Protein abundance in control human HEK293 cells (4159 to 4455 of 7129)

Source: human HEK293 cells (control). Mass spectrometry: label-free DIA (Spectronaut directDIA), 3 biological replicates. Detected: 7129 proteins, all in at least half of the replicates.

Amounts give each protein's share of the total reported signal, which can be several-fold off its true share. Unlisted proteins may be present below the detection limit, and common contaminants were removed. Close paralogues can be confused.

gene	accession	description	amount (ppm)
HIRA	P54198	Protein HIRA	20
YBEY	P58557	Endoribonuclease YbeY	20
TXNRD2	Q9NNW7	Thioredoxin reductase 2, mitochondrial	20
YJU2	Q9BW85	Splicing factor YJU2	20
AFF4	Q9UHB7	AF4/FMR2 family member 4	20
ERAP1	Q9NZ08	Endoplasmic reticulum aminopeptidase 1	20
MED11	Q9P086	Mediator of RNA polymerase II transcription subunit 11	20
C5orf22	Q49AR2	UPF0489 protein C5orf22	20
PEX6	Q13608	Peroxisomal ATPase PEX6	20
IAH1	Q2TAA2	Isoamyl acetate-hydrolyzing esterase 1 homolog	20
TOM1L1	O75674	TOM1-like protein 1	20
NME6	O75414	Nucleoside diphosphate kinase 6	20
JAK1	P23458	Tyrosine-protein kinase JAK1	20
ATF7IP	Q6VMQ6	Activating transcription factor 7-interacting protein 1	20
CDK5	Q00535	Cyclin-dependent kinase 5	20
BCL10	O95999	B-cell lymphoma/leukemia 10	20
BOLA1	Q9Y3E2	BolA-like protein 1	20
IRAK1	P51617	Interleukin-1 receptor-associated kinase 1	20
RNPC3	Q96LT9	RNA-binding region-containing protein 3	20
PTPN23	Q9H3S7	Tyrosine-protein phosphatase non-receptor type 23	20
MIEF1	Q9NQG6	Mitochondrial dynamics protein MIEF1	20
CHORDC1	Q9UHD1	Cysteine and histidine-rich domain-containing protein 1	20
TMOD1	P28289	Tropomodulin-1	20
SEC62	Q99442	Translocation protein SEC62	20
CHD1L	Q86WJ1	Chromodomain-helicase-DNA-binding protein 1-like	20
RCOR3	Q9P2K3	REST corepressor 3	20
SAP30	O75446	Histone deacetylase complex subunit SAP30	20
DIP2B	Q9P265	Disco-interacting protein 2 homolog B	20
MED18	Q9BUE0	Mediator of RNA polymerase II transcription subunit 18	20
ANAPC16	Q96DE5	Anaphase-promoting complex subunit 16	20
ING4	Q9UNL4	Inhibitor of growth protein 4	20
POLR3C	Q9BUI4	DNA-directed RNA polymerase III subunit RPC3	19
NTMT1	Q9BV86	N-terminal Xaa-Pro-Lys N-methyltransferase 1	19
NR2C2	P49116	Nuclear receptor subfamily 2 group C member 2	19
GATD1	Q8NB37	Glutamine amidotransferase-like class 1 domain-containing protein 1	19
PIGO	Q8TEQ8	GPI ethanolamine phosphate transferase 3, catalytic subunit	19
GSK3A	P49840	Glycogen synthase kinase-3 alpha	19
DESI2	Q9BSY9	Deubiquitinase DESI2	19
TMEM106B	Q9NUM4	Transmembrane protein 106B	19
SH3BP4	Q9P0V3	SH3 domain-binding protein 4	19
MBD3	O95983	Methyl-CpG-binding domain protein 3	19
TMEM177	Q53S58	Transmembrane protein 177	19
ISCU	Q9H1K1	Iron-sulfur cluster assembly enzyme ISCU	19
RPAP1	Q9BWH6	RNA polymerase II-associated protein 1	19
H1-5	P16401	Histone H1.5	19
NDUFAF5	Q5TEU4	Arginine-hydroxylase NDUFAF5, mitochondrial	19
NT5C2	P49902	Cytosolic purine 5'-nucleotidase	19
MAP7D3	Q8IWC1	MAP7 domain-containing protein 3	19
AGPAT3	Q9NRZ7	1-acyl-sn-glycerol-3-phosphate acyltransferase gamma	19
TFAP4	Q01664	Transcription factor AP-4	19
GLB1L2	Q8IW92	Beta-galactosidase-1-like protein 2	19
BLOC1S4	Q9NUP1	Biogenesis of lysosome-related organelles complex 1 subunit 4	19
HEATR3	Q7Z4Q2	HEAT repeat-containing protein 3	19
CAV1	Q03135	Caveolin-1	19
SGF29	Q96ES7	SAGA-associated factor 29	19
GLUL	P15104	Glutamine synthetase	19
SPECC1	Q5M775	Cytospin-B	19
NSMCE1	Q8WV22	Non-structural maintenance of chromosomes element 1 homolog	19
EIF4ENIF1	Q9NRA8	Eukaryotic translation initiation factor 4E transporter	19
GRIP1	Q9Y3R0	Glutamate receptor-interacting protein 1	19
TRMT6	Q9UJA5	tRNA (adenine(58)-N(1))-methyltransferase non-catalytic subunit TRM6	19
LPP	Q93052	Lipoma-preferred partner	19
PELO	Q9BRX2	Protein pelota homolog	19
PSMG3	Q9BT73	Proteasome assembly chaperone 3	19
HAUS5	O94927	HAUS augmin-like complex subunit 5	19
CCDC9	Q9Y3X0	Coiled-coil domain-containing protein 9	19
PPP1R14C	Q8TAE6	Protein phosphatase 1 regulatory subunit 14C	19
IRF3	Q14653	Interferon regulatory factor 3	19
RABEP2	Q9H5N1	Rab GTPase-binding effector protein 2	19
PRKCI	P41743	Protein kinase C iota type	19
TDRD3	Q9H7E2	Tudor domain-containing protein 3	19
EDEM3	Q9BZQ6	ER degradation-enhancing alpha-mannosidase-like protein 3	19
TMEM87A	Q8NBN3	Transmembrane protein 87A	19
PDZD11	Q5EBL8	PDZ domain-containing protein 11	19
POU2F1	P14859	POU domain, class 2, transcription factor 1	19
TIMM17A	Q99595	Mitochondrial import inner membrane translocase subunit Tim17-A	19
AP1S1	P61966	AP-1 complex subunit sigma-1A	19
CHD8	Q9HCK8	Chromodomain-helicase-DNA-binding protein 8	19
MARK3	P27448	MAP/microtubule affinity-regulating kinase 3	19
VPS51	Q9UID3	Vacuolar protein sorting-associated protein 51 homolog	19
TRIAP1	O43715	TP53-regulated inhibitor of apoptosis 1	19
DIP2C	Q9Y2E4	Disco-interacting protein 2 homolog C	19
ANAPC15	P60006	Anaphase-promoting complex subunit 15	19
PHRF1	Q9P1Y6	PHD and RING finger domain-containing protein 1	19
TM9SF1	O15321	Transmembrane 9 superfamily member 1	19
RRAGD	Q9NQL2	Ras-related GTP-binding protein D	19
HMOX1	P09601	Heme oxygenase 1	19
ZIC2	O95409	Zinc finger protein ZIC 2	19
OSTF1	Q92882	Osteoclast-stimulating factor 1	19
WNK3	Q9BYP7	Serine/threonine-protein kinase WNK3	19
CCDC90B	Q9GZT6	Coiled-coil domain-containing protein 90B, mitochondrial	19
CAND2	O75155	Cullin-associated NEDD8-dissociated protein 2	19
REEP2	Q9BRK0	Receptor expression-enhancing protein 2	19
COCH	O43405	Cochlin	19
ITGA1	P56199	Integrin alpha-1	19
SCIN	Q9Y6U3	Scinderin	19
POLD3	Q15054	DNA polymerase delta subunit 3	19
SLC35F6	Q8N357	Solute carrier family 35 member F6	19
MED24	O75448	Mediator of RNA polymerase II transcription subunit 24	19
PSTPIP2	Q9H939	Proline-serine-threonine phosphatase-interacting protein 2	19
PEX3	P56589	Peroxisomal biogenesis factor 3	19
ANAPC4	Q9UJX5	Anaphase-promoting complex subunit 4	19
CLIP1	P30622	CAP-Gly domain-containing linker protein 1	19
NSUN5	Q96P11	28S rRNA (cytosine-C(5))-methyltransferase	19
DDB2	Q92466	DNA damage-binding protein 2	19
CLN6	Q9NWW5	Ceroid-lipofuscinosis neuronal protein 6	19
C1GALT1	Q9NS00	Glycoprotein-N-acetylgalactosamine 3-beta-galactosyltransferase 1	19
LDB1	Q86U70	LIM domain-binding protein 1	19
MRPL52	Q86TS9	Large ribosomal subunit protein mL52	19
L1RE1	Q9UN81	LINE-1 retrotransposable element ORF1 protein	19
AAR2	Q9Y312	Protein AAR2 homolog	19
WDR45B	Q5MNZ6	WD repeat domain phosphoinositide-interacting protein 3	19
EXOC1	Q9NV70	Exocyst complex component 1	19
PPM1B	O75688	Protein phosphatase 1B	19
ANO6	Q4KMQ2	Anoctamin-6	19
RWDD4	Q6NW29	RWD domain-containing protein 4	19
RNF214	Q8ND24	RING finger protein 214	19
DICER1	Q9UPY3	Endoribonuclease Dicer	19
ZC3HC1	Q86WB0	Zinc finger C3HC-type protein 1	19
ITSN1	Q15811	Intersectin-1	19
CDK6	Q00534	Cyclin-dependent kinase 6	19
SNX18	Q96RF0	Sorting nexin-18	19
COG7	P83436	Conserved oligomeric Golgi complex subunit 7	19
MARK1	Q9P0L2	Serine/threonine-protein kinase MARK1	19
LRIG3	Q6UXM1	Leucine-rich repeats and immunoglobulin-like domains protein 3	19
JMJD6	Q6NYC1	Bifunctional arginine demethylase and lysyl-hydroxylase JMJD6	19
CRLF3	Q8IUI8	Cytokine receptor-like factor 3	19
USP47	Q96K76	Ubiquitin carboxyl-terminal hydrolase 47	18
SUV39H2	Q9H5I1	Histone-lysine N-methyltransferase SUV39H2	18
POLR3B	Q9NW08	DNA-directed RNA polymerase III subunit RPC2	18
RFK	Q969G6	Riboflavin kinase	18
METTL15	A6NJ78	12S rRNA N(4)-cytidine methyltransferase METTL15	18
ARID3A	Q99856	AT-rich interactive domain-containing protein 3A	18
CYB5R4	Q7L1T6	Cytochrome b5 reductase 4	18
SEPHS2	Q99611	Selenide, water dikinase 2	18
POLE4	Q9NR33	DNA polymerase epsilon subunit 4	18
GPC1	P35052	Glypican-1	18
CIAO2A	Q9H5X1	Cytosolic iron-sulfur assembly component 2A	18
ADGRL1	O94910	Adhesion G protein-coupled receptor L1	18
BLOC1S3	Q6QNY0	Biogenesis of lysosome-related organelles complex 1 subunit 3	18
LRP10	Q7Z4F1	Low-density lipoprotein receptor-related protein 10	18
VEZF1	Q14119	Vascular endothelial zinc finger 1	18
PRUNE1	Q86TP1	Exopolyphosphatase PRUNE1	18
FAM234B	A2RU67	Protein FAM234B	18
STIM2	Q9P246	Stromal interaction molecule 2	18
ZMYM3	Q14202	Zinc finger MYM-type protein 3	18
ZNF668	Q96K58	Zinc finger protein 668	18
RABGGTB	P53611	Geranylgeranyl transferase type-2 subunit beta	18
PTPMT1	Q8WUK0	Phosphatidylglycerophosphatase and protein-tyrosine phosphatase 1	18
SS18	Q15532	Protein SSXT	18
BOLA3	Q53S33	BolA-like protein 3	18
EPHA4	P54764	Ephrin type-A receptor 4	18
SIRT1	Q96EB6	NAD-dependent protein deacetylase sirtuin-1	18
SIKE1	Q9BRV8	Suppressor of IKBKE 1	18
TRIP6	Q15654	Thyroid receptor-interacting protein 6	18
HLCS	P50747	Biotin--protein ligase	18
MTF2	Q9Y483	Metal-response element-binding transcription factor 2	18
MAP2K3	P46734	Dual specificity mitogen-activated protein kinase kinase 3	18
DHRS2	Q13268	Dehydrogenase/reductase SDR family member 2, mitochondrial	18
SH3BGRL	O75368	Adapter SH3BGRL	18
NOL12	Q9UGY1	Nucleolar protein 12	18
PITPNA	Q00169	Phosphatidylinositol transfer protein alpha isoform	18
TAPT1	Q6NXT6	Transmembrane anterior posterior transformation protein 1 homolog	18
SP100	P23497	Nuclear autoantigen Sp-100	18
RBPJ	Q06330	Recombining binding protein suppressor of hairless	18
DHRS11	Q6UWP2	Dehydrogenase/reductase SDR family member 11	18
FARP1	Q9Y4F1	FERM, ARHGEF and pleckstrin domain-containing protein 1	18
OXR1	Q8N573	Oxidation resistance protein 1	18
ACSS1	Q9NUB1	Acetyl-coenzyme A synthetase 2-like, mitochondrial	18
RANGRF	Q9HD47	Ran guanine nucleotide release factor	18
ORMDL3	Q8N138	ORM1-like protein 3	18
AAK1	Q2M2I8	AP2-associated protein kinase 1	18
C17orf75	Q9HAS0	Protein Njmu-R1	18
NCOR1	O75376	Nuclear receptor corepressor 1	18
KIAA1191	Q96A73	Putative monooxygenase p33MONOX	18
CTU2	Q2VPK5	Cytoplasmic tRNA 2-thiolation protein 2	18
NXT1	Q9UKK6	NTF2-related export protein 1	18
CLP1	Q92989	Polyribonucleotide 5'-hydroxyl-kinase Clp1	18
PPP6C	O00743	Serine/threonine-protein phosphatase 6 catalytic subunit	18
SHMT1	P34896	Serine hydroxymethyltransferase, cytosolic	18
GPALPP1	Q8IXQ4	GPALPP motifs-containing protein 1	18
CCDC93	Q567U6	Coiled-coil domain-containing protein 93	18
DERPC	P0CG12	Decreased expression in renal and prostate cancer protein	18
LAPTM4B	Q86VI4	Lysosomal-associated transmembrane protein 4B	18
VANGL1	Q8TAA9	Vang-like protein 1	18
NAXD	Q8IW45	ATP-dependent (S)-NAD(P)H-hydrate dehydratase	18
NOL8	Q76FK4	Nucleolar protein 8	18
SMAD5	Q99717	Mothers against decapentaplegic homolog 5	18
CDC42EP1	Q00587	Cdc42 effector protein 1	18
VPS35L	Q7Z3J2	VPS35 endosomal protein-sorting factor-like	18
UNK	Q9C0B0	RING finger protein unkempt homolog	18
RRAS	P10301	Ras-related protein R-Ras	18
SUPT3H	O75486	Transcription initiation protein SPT3 homolog	18
ANKRD28	O15084	Serine/threonine-protein phosphatase 6 regulatory ankyrin repeat subunit A	18
WDR76	Q9H967	WD repeat-containing protein 76	18
CRBN	Q96SW2	Protein cereblon	18
SENP1	Q9P0U3	Sentrin-specific protease 1	18
GLIPR2	Q9H4G4	Golgi-associated plant pathogenesis-related protein 1	18
SLC7A6OS	Q96CW6	Probable RNA polymerase II nuclear localization protein SLC7A6OS	18
HPF1	Q9NWY4	Histone PARylation factor 1	18
SYS1	Q8N2H4	Protein SYS1 homolog	18
ARAP1	Q96P48	Arf-GAP with Rho-GAP domain, ANK repeat and PH domain-containing protein 1	18
SCD5	Q86SK9	Stearoyl-CoA desaturase 5	18
LRFN1	Q9P244	Leucine-rich repeat and fibronectin type III domain-containing protein 1	18
C1orf52	Q8N6N3	UPF0690 protein C1orf52	18
MSTO1	Q9BUK6	Protein misato homolog 1	18
EED	O75530	Polycomb protein EED	18
TAP2	Q03519	Antigen peptide transporter 2	18
MAP3K7	O43318	Mitogen-activated protein kinase kinase kinase 7	18
WIPF2	Q8TF74	WAS/WASL-interacting protein family member 2	18
COMMD9	Q9P000	COMM domain-containing protein 9	18
EPC2	Q52LR7	Enhancer of polycomb homolog 2	18
NUDT1	P36639	Oxidized purine nucleoside triphosphate hydrolase	18
ALG1	Q9BT22	Chitobiosyldiphosphodolichol beta-mannosyltransferase	18
LGMN	Q99538	Legumain	18
FAM133B	Q5BKY9	Protein FAM133B	18
PIEZO1	Q92508	Piezo-type mechanosensitive ion channel component 1	18
TAF8	Q7Z7C8	Transcription initiation factor TFIID subunit 8	18
GPR107	Q5VW38	Protein GPR107	18
PSMG2	Q969U7	Proteasome assembly chaperone 2	18
ZBTB10	Q96DT7	Zinc finger and BTB domain-containing protein 10	18
UGCG	Q16739	Ceramide glucosyltransferase	18
SLC25A25	Q6KCM7	Mitochondrial adenyl nucleotide antiporter SLC25A25	18
SLC18B1	Q6NT16	MFS-type transporter SLC18B1	18
EID2	Q8N6I1	EP300-interacting inhibitor of differentiation 2	18
TP53RK	Q96S44	EKC/KEOPS complex subunit TP53RK	18
MAP3K4	Q9Y6R4	Mitogen-activated protein kinase kinase kinase 4	18
PTPN2	P17706	Tyrosine-protein phosphatase non-receptor type 2	18
ELP3	Q9H9T3	Elongator complex protein 3	18
NOM1	Q5C9Z4	Nucleolar MIF4G domain-containing protein 1	18
UBE3C	Q15386	Ubiquitin-protein ligase E3C	18
NUDT4	Q9NZJ9	Diphosphoinositol polyphosphate phosphohydrolase 2	18
SETD3	Q86TU7	Actin-histidine N-methyltransferase	18
DPH2	Q9BQC3	2-(3-amino-3-carboxypropyl)histidine synthase subunit 2	18
GUF1	Q8N442	Translation factor GUF1, mitochondrial	18
NF1	P21359	Neurofibromin	17
MPC2	O95563	Mitochondrial pyruvate carrier 2	17
TAF2	Q6P1X5	Transcription initiation factor TFIID subunit 2	17
LZTFL1	Q9NQ48	Leucine zipper transcription factor-like protein 1	17
NEO1	Q92859	Neogenin	17
CRTC1	Q6UUV9	CREB-regulated transcription coactivator 1	17
HOXC9	P31274	Homeobox protein Hox-C9	17
LIN7B	Q9HAP6	Protein lin-7 homolog B	17
CNNM4	Q6P4Q7	Metal transporter CNNM4	17
ABL2	P42684	Tyrosine-protein kinase ABL2	17
PALM2AKAP2	Q9Y2D5	PALM2-AKAP2 fusion protein	17
GNB1L	Q9BYB4	Guanine nucleotide-binding protein subunit beta-like protein 1	17
INPPL1	O15357	Phosphatidylinositol 3,4,5-trisphosphate 5-phosphatase 2	17
SRXN1	Q9BYN0	Sulfiredoxin-1	17
SLC6A15	Q9H2J7	Sodium-dependent neutral amino acid transporter B(0)AT2	17
VPS26B	Q4G0F5	Vacuolar protein sorting-associated protein 26B	17
PMF1	Q6P1K2	Polyamine-modulated factor 1	17
B3GLCT	Q6Y288	Beta-1,3-glucosyltransferase	17
PCYT1A	P49585	Choline-phosphate cytidylyltransferase A	17
PUM2	Q8TB72	Pumilio homolog 2	17
RTCA	O00442	RNA 3'-terminal phosphate cyclase	17
WASHC2A	Q641Q2	WASH complex subunit 2A	17
KIF7	Q2M1P5	Kinesin-like protein KIF7	17
GJC1	P36383	Gap junction gamma-1 protein	17
SALL1	Q9NSC2	Sal-like protein 1	17
B3GAT3	O94766	Galactosylgalactosylxylosylprotein 3-beta-glucuronosyltransferase 3	17
ZFP91	Q96JP5	E3 ubiquitin-protein ligase ZFP91	17
NDRG2	Q9UN36	Protein NDRG2	17
SRSF12	Q8WXF0	Serine/arginine-rich splicing factor 12	17
SEPTIN6	Q14141	Septin-6	17
AGPAT5	Q9NUQ2	1-acyl-sn-glycerol-3-phosphate acyltransferase epsilon	17
TARBP2	Q15633	RISC-loading complex subunit TARBP2	17
TRAPPC13	A5PLN9	Trafficking protein particle complex subunit 13	17
LSM14B	Q9BX40	Protein LSM14 homolog B	17
TPRKB	Q9Y3C4	EKC/KEOPS complex subunit TPRKB	17
CKS2	P33552	Cyclin-dependent kinases regulatory subunit 2	17
IFT25	Q9Y547	Intraflagellar transport protein 25 homolog	17
MTX3	Q5HYI7	Metaxin-3	17
FBXO17	Q96EF6	F-box only protein 17	17
CFAP36	Q96G28	Cilia- and flagella-associated protein 36	17
ILK	Q13418	Scaffold protein ILK	17
TTF1	Q15361	Transcription termination factor 1	17
FHOD1	Q9Y613	FH1/FH2 domain-containing protein 1	17
GNPTG	Q9UJJ9	N-acetylglucosamine-1-phosphotransferase subunit gamma	17
CEP131	Q9UPN4	Centrosomal protein of 131 kDa	17
NAAA	Q02083	N-acylethanolamine-hydrolyzing acid amidase	17
SPINT1	O43278	Kunitz-type protease inhibitor 1	17
EP300	Q09472	Histone acetyltransferase p300	17
PPM1D	O15297	Protein phosphatase 1D	17
VPS28	Q9UK41	Vacuolar protein sorting-associated protein 28 homolog	17
PTBP3	O95758	Polypyrimidine tract-binding protein 3	17
MTG1	Q9BT17	Mitochondrial ribosome-associated GTPase 1	17
SOWAHC	Q53LP3	Ankyrin repeat domain-containing protein SOWAHC	17
APOOL	Q6UXV4	MICOS complex subunit MIC27	17
HMGCL	P35914	Hydroxymethylglutaryl-CoA lyase, mitochondrial	17
TRAPPC1	Q9Y5R8	Trafficking protein particle complex subunit 1	17
ERG28	Q9UKR5	Ergosterol biosynthetic protein 28 homolog	17
SLC39A3	Q9BRY0	Zinc transporter ZIP3	17
CAMKK2	Q96RR4	Calcium/calmodulin-dependent protein kinase kinase 2	17
PTER	Q96BW5	N-acetyltaurine hydrolase	17
ATP6V1D	Q9Y5K8	V-type proton ATPase subunit D	17
MIDEAS	Q6PJG2	Mitotic deacetylase-associated SANT domain protein	17